Ppih (Peptidyl-prolyl cis-trans isomerase H), Mus musculus [Q9D868]

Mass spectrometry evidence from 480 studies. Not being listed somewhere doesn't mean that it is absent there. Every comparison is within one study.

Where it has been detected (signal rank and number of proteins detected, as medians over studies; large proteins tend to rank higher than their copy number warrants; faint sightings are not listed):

• primary neurons — #450 of 9200 (1 study)
• spermatogonia — #870 of 5900 (2 studies, 690 to 1000)
• spermatocytes — #980 of 7000 (1 study)
• round spermatids — #940 of 6100 (2 studies, 820 to 1100)
• bone marrow inflammatory monocytes — #1000 of 6700 (1 study)
• thymus — #1100 of 7800 (3 studies, 980 to 1400)
• neocortex — #930 of 5100 (1 study)
• neuroblastoma tumor — #1200 of 8200 (2 studies)
• quadriceps muscle — #910 of 4200 (2 studies, 370 to 1500)
• CD4+ T cells — #1100 of 6100 (9 studies, middle half 940 to 1300)
• pluripotent stem cells — #1200 of 7000 (1 study)
• somites — #1300 of 7500 (1 study)
• IMG microglial cells — #1300 of 7700 (2 studies, 840 to 1800)
• bone marrow — #1300 of 7600 (2 studies, 1300 to 1400)
• embryonic cerebral cortex — #1200 of 6200 (2 studies, 890 to 1500)
• blood progenitor cells — #1400 of 8300 (1 study)
• CD8+ T cells — #1300 of 6500 (14 studies, middle half 1100 to 1700)
• Neuro-2a cells — #1300 of 6900 (3 studies, 1200 to 1900)
• small intestine — #1300 of 6900 (1 study)
• activated B cells — #1400 of 7800 (2 studies, 1400 to 1500)
• anterior presomitic mesoderm — #1400 of 7500 (1 study)
• cortical cultures (Mus musculus with Human alphaherpesvirus 1) — #1100 of 4100 (1 study)
• embryonic stem cells — #1200 of 5000 (25 studies, middle half 1000 to 1700)
• hepatoma cells — #1600 of 8600 (1 study)
• pancreatic cancer cells — #1500 of 7100 (1 study)
• retinal progenitor cells — #1200 of 4700 (1 study)
• posterior presomitic mesoderm — #1500 of 7400 (1 study)
• head — #1400 of 5800 (1 study)
• Hoxb8 progenitor cells — #1200 of 4800 (1 study)
• testis — #1400 of 5500 (8 studies, middle half 910 to 1500)
• pre-B cells — #1000 of 3000 (2 studies, 860 to 1100)
• cortical cultures — #1200 of 4200 (1 study)
• BV-2 cells — #1400 of 6100 (4 studies, 1300 to 3500)
• Hepa 1-6 cells — #1400 of 6100 (2 studies, 1400 to 1500)
• spleen B cells — #1400 of 5900 (2 studies, 1300 to 1500)
• neural stem cells — #1200 of 4000 (3 studies, 890 to 2300)
• mIMCD-3 cells — #1400 of 5100 (2 studies, 830 to 1900)
• neural progenitor cells — #1300 of 4600 (2 studies, 1100 to 1600)
• peritoneal mast cells — #1300 of 4700 (1 study)
• cytotoxic T cells — #1600 of 6600 (5 studies, 1300 to 1700)
• morula — #1300 of 4300 (2 studies, 660 to 1900)
• peritoneal exudate cells — #1400 of 4700 (1 study)
• KPK cells — #1200 of 3700 (1 study)
• midbrain — #1400 of 5100 (1 study)
• oocytes — #910 of 2000 (7 studies, 670 to 2400)
• microglia — #1600 of 6100 (8 studies, middle half 910 to 2100)
• spleen — #1600 of 6600 (11 studies, middle half 1300 to 2000)
• paw skin — #1700 of 6900 (2 studies, 1400 to 2000)
• natural killer cells — #1400 of 4600 (2 studies, 1000 to 1700)
• large intestine — #1700 of 7300 (1 study)
• kidney glomerulus — #1900 of 8800 (1 study)
• splenic red pulp macrophages — #1700 of 6400 (1 study)
• peritoneal macrophages — #1700 of 6800 (1 study)
• intestinal organoids — #1500 of 5300 (2 studies, 650 to 2400)
• granulosa cells — #1200 of 3200 (1 study)
• MutuDC cells — #1700 of 6400 (1 study)
• pancreatic epithelial cells — #1600 of 5400 (1 study)
• cardiac outflow tract — #1700 of 6200 (1 study)
• T cells — #1500 of 5100 (4 studies, 710 to 3100)
• back skin dermis — #940 of 1900 (1 study)
• MII oocytes — #1600 of 5200 (3 studies, 1300 to 1600)
• jejunum — #1600 of 5400 (3 studies, 1000 to 1700)
• ovary — #1800 of 6900 (2 studies, 1300 to 2400)
• AML12 cells — #1700 of 5800 (2 studies, 1600 to 1800)
• kidney medullary cells — #1400 of 4200 (1 study)
• marginal zone B cells — #1600 of 4900 (1 study)
• late 2-cell embryo — #1600 of 5200 (2 studies)
• splenic marginal zone B cells — #1600 of 4900 (1 study)
• cortical projection neurons — #850 of 1400 (1 study)
• immortalized bone marrow-derived macrophages — #1400 of 3900 (4 studies, 1000 to 1700)
• C2C12 cells — #1800 of 6100 (2 studies, 1600 to 1900)
• embryonic fibroblasts — #1800 of 6400 (20 studies, middle half 1600 to 2400)
• late 1-cell embryo — #1600 of 5200 (2 studies, 1500 to 1800)
• forearm bone — #1800 of 6400 (1 study)
• KP-1 cells — #1400 of 3600 (1 study)
• lymph node T cells — #2000 of 7000 (1 study)
• Th2 cells — #2000 of 7200 (2 studies, 1600 to 2300)
• reticulocytes — #1200 of 2500 (1 study)
• renal proximal tubule cells — #1100 of 2000 (1 study)
• small cell lung cancer cells — #1800 of 5700 (1 study)
• B cells — #1900 of 6000 (3 studies, 1800 to 2400)
• spleen T cells — #1400 of 3300 (1 study)
• femur — #1900 of 6200 (1 study)
• fibroblasts — #1700 of 4800 (1 study)
• BMA3.1A7 cells — #1800 of 5500 (1 study)
• neural retina — #2000 of 6200 (2 studies, 1600 to 2300)
• 1-cell embryo — #1200 of 2500 (1 study)
• Hoxb8-derived macrophages — #1800 of 5100 (2 studies, 1600 to 2000)
• RAW264.7 cells (Mus musculus with Streptococcus suis) — #1300 of 2800 (1 study)
• ear dermis — #1100 of 2000 (1 study)
• bone marrow pro/pre-B cells — #1600 of 4200 (1 study)
• immortalized macrophages — #1800 of 4900 (1 study)
• pelvis — #2000 of 6100 (1 study)
• gastruloids — #1800 of 5000 (1 study)
• cerebral microvessels — #1200 of 2300 (1 study)
• B16-F10 cells — #2200 of 7400 (1 study)
• cortex — #2100 of 6700 (1 study)
• preMegE bone marrow progenitors — #1700 of 4200 (1 study)
• γδT17 cells — #2000 of 6100 (1 study)
• J774A.1 cells — #2000 of 5900 (1 study)
• LLC cells — #1900 of 5500 (1 study)
• stomach — #2300 of 7700 (3 studies, 1700 to 2600)
• colon epithelial cells — #2200 of 6800 (3 studies, 2200 to 2400)
• RAW264.7 cells — #1900 of 5300 (3 studies, 1600 to 2200)
• embryo head — #2300 of 7400 (1 study)
• alveolar macrophages — #1700 of 4000 (1 study)
• B16 cells — #2000 of 5600 (1 study)
• C2C12 myotubes — #1600 of 3700 (4 studies, 240 to 2200)
• inhibitory forebrain neurons — #1600 of 3800 (1 study)
• Th17 cells — #1800 of 4600 (2 studies, 1500 to 2100)
• 8-cell embryo — #1700 of 3900 (2 studies, 1500 to 1800)
• intestine — #2100 of 6000 (4 studies, 800 to 2300)
• preCFU-E bone marrow progenitors — #1800 of 4400 (1 study)
• calvaria — #1800 of 4600 (1 study)
• preosteoclasts — #2000 of 5600 (1 study)
• Ba/F3 cells — #1900 of 4900 (3 studies, 1600 to 2000)
• lens fiber cells — #1300 of 2300 (1 study)
• mammary tumor cells — #1400 of 2800 (2 studies, 1100 to 1800)
• hematopoietic progenitor cells — #2200 of 6600 (1 study)
• bone marrow-derived macrophages — #2200 of 6200 (8 studies, middle half 2000 to 2700)
• cultured microglia — #2300 of 7000 (1 study)
• macrophages — #2100 of 5500 (2 studies, 1600 to 2500)
• activated T cells — #1300 of 2300 (1 study)
• full-grown oocytes — #1600 of 3200 (2 studies, 1200 to 1900)
• cerebellum — #2200 of 6300 (6 studies, 2000 to 2300)
• NIH-3T3 cells — #1800 of 4300 (7 studies, 880 to 2300)
• activated splenocytes — #2000 of 5000 (1 study)
• lung — #2200 of 6400 (12 studies, middle half 1800 to 2800)
• LM3 cells — #2100 of 5800 (1 study)
• back skin — #1700 of 3600 (1 study)
• intestinal epithelial cells — #2400 of 7300 (1 study)
• lung tumor — #2100 of 5000 (2 studies, 2000 to 2100)
• liver sinusoidal endothelial cells — #2400 of 6500 (1 study)
• MIN6 cells — #2200 of 5600 (2 studies, 2100 to 2400)
• tibialis anterior muscle — #1600 of 3000 (1 study)
• muscle stem cells — #2300 of 5900 (2 studies, 2000 to 2600)
• naive CD8+ T cells — #2000 of 4700 (2 studies, 1700 to 2400)
• blastocyst — #2000 of 4400 (3 studies, 1800 to 2500)
• mini-oocytes — #2300 of 6000 (1 study)
• intestinal crypts — #1900 of 4100 (1 study)
• GT1-7 cells — #1900 of 4200 (1 study)
• subcutaneous adipose tissue — #2400 of 6200 (2 studies, 1600 to 3100)
• dentate gyrus granule cell layer — #1800 of 3700 (1 study)
• iKras PDAC cells — #2200 of 5100 (1 study)
• lineage-negative bone marrow cells — #1900 of 4000 (1 study)
• gonadal adipose tissue — #2400 of 6400 (1 study)
• pancreas — #2600 of 7400 (2 studies, 2400 to 2900)
• dentate gyrus — #2100 of 4700 (1 study)
• glomerulus — #2400 of 6200 (4 studies, 680 to 2800)
• colon — #2400 of 6100 (6 studies, 1400 to 3300)
• sciatic nerve — #2500 of 6400 (5 studies, 1900 to 3600)
• ML-1 cells — #2600 of 7000 (1 study)
• retina — #2200 of 4800 (7 studies, 1100 to 3900)
• embryo — #2300 of 5400 (2 studies, 1200 to 3400)
• mast cells — #2600 of 6600 (1 study)
• CGR8 cells — #2500 of 6000 (1 study)
• AML cells — #2400 of 5600 (1 study)
• striatum — #2600 of 6500 (5 studies, 660 to 3500)
• forebrain — #2800 of 7600 (1 study)
• Hoxb8-derived neutrophils — #2000 of 3900 (1 study)
• soleus muscle — #2300 of 4800 (3 studies, 190 to 2600)
• visceral adipose tissue — #2600 of 6300 (2 studies, 2000 to 3200)
• subcutaneous white adipose tissue — #2600 of 6100 (3 studies, 2400 to 3000)
• oocytes and preimplantation embryos — #1700 of 2600 (1 study)
• hippocampus — #2600 of 6300 (16 studies, middle half 2300 to 2900)
• hippocampal neurons — #2800 of 7300 (2 studies, 2700 to 2900)
• cortical neurons — #2400 of 5500 (7 studies, 1400 to 3200)
• cerebral cortex — #2700 of 6800 (7 studies, 2100 to 4700)
• glomeruli — #3300 of 9700 (1 study)
• CLU177 cells — #2100 of 4100 (1 study)
• skeletal muscle — #2200 of 4200 (6 studies, 1500 to 3600)
• dorsal root ganglion — #3000 of 7900 (3 studies, 2500 to 3900)
• cortical neurons (Mus musculus with West Nile virus) — #2300 of 4800 (1 study)
• T-cell blasts — #2200 of 4100 (1 study)
• astrocytes — #2800 of 6800 (2 studies, 2100 to 3400)
• naive CD4+ T cells — #2000 of 3500 (2 studies, 1900 to 2000)
• lung fibroblasts — #2800 of 7100 (1 study)
• bone marrow neutrophils — #2100 of 4000 (3 studies, 1200 to 2800)
• kidney — #2800 of 6600 (13 studies, middle half 2200 to 3500)
• bEnd.3 cells — #2500 of 5300 (2 studies, 2200 to 2800)
• spinal cord stem cell cultures — #2400 of 4900 (1 study)
• epididymal white adipose tissue — #2600 of 5500 (4 studies, 2400 to 4300)
• muscle — #2100 of 3500 (2 studies, 1900 to 2200)
• Y1 cells — #2100 of 3400 (1 study)
• MEF cells — #2600 of 5100 (1 study)
• cortical GFP-negative cells — #2400 of 4700 (1 study)
• skin fibroblasts — #2600 of 5400 (1 study)
• gonadal white adipocytes — #3100 of 7600 (1 study)
• sublingual gland — #2300 of 3900 (1 study)
• cardiomyocytes — #2700 of 5500 (1 study)
• blood basophils — #2200 of 3700 (1 study)
• podocytes — #3200 of 7400 (1 study)
• Pfa1 cells — #2400 of 4100 (1 study)
• blood myeloid cells — #2900 of 6000 (1 study)
• aorta — #2500 of 4600 (2 studies)
• spinal cord neural stem cells — #2700 of 5400 (1 study)
• MH22a cells — #3000 of 6300 (1 study)
• small intestine epithelium — #2400 of 4200 (2 studies, 1700 to 3200)
• colon epithelium (Mus musculus with Citrobacter rodentium) — #3000 of 6300 (1 study)
• spinal cord macrophages — #3400 of 8400 (1 study)
• lung neutrophils — #2300 of 3800 (1 study)
• heart — #2600 of 4800 (12 studies, middle half 2200 to 2900)
• nucleus accumbens — #2800 of 5400 (1 study)
• submandibular gland — #2400 of 3900 (1 study)
• forepaw — #2300 of 3500 (1 study)
• liver — #3000 of 5700 (44 studies, middle half 2600 to 3600)
• thoracic aorta — #3500 of 7900 (1 study)
• calvarial osteoblasts — #2700 of 4800 (1 study)
• Paneth cells (Mus musculus with Salmonella enterica) — #2700 of 4600 (1 study)
• primary myoblasts — #2800 of 5000 (2 studies, 2800 to 2900)
• nucleus pulposus — #2700 of 4300 (1 study)
• proximal colon — #3200 of 5900 (1 study)
• E0771 cells — #3200 of 6000 (1 study)
• hippocampal graft (Homo sapiens with Mus musculus) — #3600 of 7600 (1 study)
• brain endothelial cells — #3300 of 6400 (2 studies, 3200 to 3500)
• brain — #3200 of 5900 (26 studies, middle half 2400 to 3700)
• glomerular endothelial cells — #2700 of 4000 (1 study)
• ileum — #3300 of 6100 (1 study)
• liver-recruited macrophages — #2900 of 4600 (1 study)
• Paneth cells — #2900 of 4600 (1 study)
• pancreatic islets — #3900 of 8400 (3 studies, 2500 to 4900)
• pancreatic cancer organoids — #3100 of 5100 (1 study)
• hepatocytes — #3700 of 7100 (2 studies, 2500 to 4900)
• distal colon — #3400 of 6000 (1 study)
• colon (Mus musculus with Citrobacter rodentium) — #3000 of 4700 (1 study)
• brown adipose tissue — #3400 of 6000 (4 studies, 2500 to 3500)
• bone marrow monocytes — #2900 of 4200 (1 study)
• hypothalamus — #3600 of 6200 (4 studies, 2100 to 3900)
• cancer-associated fibroblasts — #3500 of 5500 (1 study)
• diaphragm — #3700 of 6100 (1 study)
• pericytes — #3500 of 5000 (1 study)
• adipose tissue — #4100 of 6500 (1 study)
• prefrontal cortex — #3900 of 5700 (2 studies, 3400 to 4400)
• tenocytes — #4000 of 6200 (1 study)
• N9 microglia — #4400 of 6300 (1 study)

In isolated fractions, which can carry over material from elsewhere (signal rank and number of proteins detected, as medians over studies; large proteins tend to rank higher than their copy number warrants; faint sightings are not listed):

• C2C12 cells, nucleus — #380 of 5800 (1 study)
• liver, pericentric heterochromatin — #250 of 2100 (1 study)
• liver, nucleus — #340 of 2800 (1 study)
• embryonic stem cells, acid-extracted histones — #240 of 1200 (1 study)
• brain, nucleus — #430 of 3100 (1 study)
• mesothelial cells, cytosol — #530 of 4200 (1 study)
• stem cells, chromatin — #540 of 4300 (1 study)
• brain, pericentric heterochromatin — #450 of 2800 (1 study)
• striatum, synaptosomes — #830 of 7800 (1 study)
• brain microvessels, microvascular fragments — #930 of 9100 (1 study)
• pachytene/diplotene/diakinesis spermatocytes, chromatin — #480 of 2000 (1 study)
• embryonic stem cells, chromatin — #860 of 5700 (2 studies, 820 to 910)
• embryonic stem cells, nuclear extract — #710 of 3800 (1 study)
• embryonic stem cells, nucleus — #920 of 5400 (2 studies, 840 to 1000)
• cortical cultures, culture medium (Mus musculus with Human alphaherpesvirus 1) — #720 of 2600 (1 study)
• mesothelial cells, membranes — #1100 of 6000 (1 study)
• MH-S cells, extracellular vesicles — #960 of 4300 (1 study)
• bone marrow neutrophils, neutrophil extracellular traps (Mus musculus with SFTS virus) — #970 of 4200 (1 study)
• bone marrow, cytoplasm — #1300 of 7300 (1 study)
• bone marrow neutrophils, neutrophil extracellular traps — #1100 of 4600 (1 study)
• pluripotent stem cells, chromatin — #1200 of 5600 (1 study)
• small intestinal epithelial cells, cytosol — #1200 of 4900 (1 study)
• small intestinal epithelial cells, membranes — #1500 of 6400 (1 study)
• C2C12 cells, cytoplasm — #2000 of 6900 (1 study)
• cerebral cortex, cytosol — #2200 of 8200 (1 study)

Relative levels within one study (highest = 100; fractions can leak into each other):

• thymus 100, spleen 41
• microglia 100, BV-2 cells 54, cultured microglia 22
• bone marrow 100, skeletal muscle 91, large intestine 78, brain 74, down to kidney 34
• paw skin 100, dorsal root ganglion 59, sciatic nerve 43, dorsal spinal cord 26

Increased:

• quizartinib (24 h) vs untreated, in mouse Ba/F3 cells expressing FLT3-ITD with the insertion in the tyrosine kinase domain: 1.6x (n=4)
• XO vs XX wild type, in female 1.8 XX mouse embryonic stem cells: 1.5x (n=6)
• postnatal day 15 vs day 10, in oocytes isolated from mouse ovaries: 2.4x (n=6)
• IFN-γ activation vs resting, in phagosomes isolated from RAW264.7 mouse macrophages: 3.2x (n=3)

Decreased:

• Myc knockout vs control, in splenic follicular B cells from mice, sorted and activated in culture with anti-IgM and IL-4 for 24 h: 2x (n=3)
• C. rodentium-attached vs non-attached cells, CRM12 infection at 6 dpi, in EpCAM+ colonic epithelial cells sorted from distal colon of C57BL/6 mice: 1.5x (n=3)
• Nrf2 knockout vs wild type, in hippocampus of mice: 3.4x (n=6)
• day 4 neutrophils vs day 0 progenitors, control cells, in neutrophils differentiated from mouse Hoxb8 cells for 4 days vs mouse Hoxb8 cell-derived progenitors, before differentiation: 1.8x (n=3)
• Pam3CSK4 (100 ng/mL, 6 h) vs untreated, in immortalized bone-marrow-derived macrophages from mice: 2.1x (n=3)
• transfected Kdo2-lipid A (1 ng/mL, 24 h) vs untreated, in immortalized bone-marrow-derived macrophages from mice: 1.6x (n=3)
• Pam3CSK4 priming then transfected Kdo2-lipid A vs untreated, in immortalized bone-marrow-derived macrophages from mice: 1.9x (n=3)
• Pam3CSK4 priming then transfected lipid IVa vs untreated, in immortalized bone-marrow-derived macrophages from mice: 1.8x (n=3)
• 4 weeks vs 1 week of age, in kidney of C57BL/6J mice: 1.8x (n=10)
• valinomycin with oleic acid vs valinomycin alone, in mouse NIH-3T3 fibroblasts: quantified only in Valinomycin (n=3)
• cycloheximide vs control, in mouse NIH/3T3 fibroblasts: 1.8x (n=4)
• Ube2h conditional knockout (Vav1-Cre) vs wild type, in sorted blood reticulocytes of mice: 1.3x (n=3)
• Maea conditional knockout (Vav1-Cre) vs wild type, in sorted blood reticulocytes of mice: 1.5x (n=2)

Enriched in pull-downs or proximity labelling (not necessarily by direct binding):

• Myc-BirA*-TRIM9 deltaRING pull-down vs Myc-BirA* alone, in streptavidin pull-downs of biotinylated proteins from cultured mouse embryonic cortical neurons: 4x (n=2)
• biotin-labelled p300 proximity pull-down vs no-biotin control, in streptavidin pull-downs from mouse gastruloids expressing a p300 proximity-labelling fusion: 2.4x (n=3)
• EED pull-down from wild-type vs Eed knockout cells, in anti-EED pull-downs from mouse trophoblast stem cells: quantified only in wild type (n=3)

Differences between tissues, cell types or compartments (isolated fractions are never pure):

• MoVes vs large EVs, in extracellular vesicles from mouse 4T1 breast cancer cells: 2.9x lower (n=3)
• dentate gyrus granule cells vs CA pyramidal cells, in Mus musculus: 2.9x higher (n=2)
• dorsal spinal cord vs dorsal root ganglia, in Mus musculus: 2.2x lower (n=6)
• kidney vs brain, in Mus musculus: 1.5x lower (n=2)
• liver vs brain, in Mus musculus: 1.4x lower (n=2)
• lung vs liver, in Mus musculus membranes: 2.1x lower (n=3)
• nucleus vs whole cell input, in mouse neural stem cells: 1.8x higher (n=4)
• pDC vs cDC2, in Mus musculus: 3.5x higher (n=4)
• outer nuclear layer vs photoreceptor segments, in control mice, in Mus musculus: 2.9x higher (n=6)
• thymus vs spleen, in Mus musculus: 2.1x higher (n=3)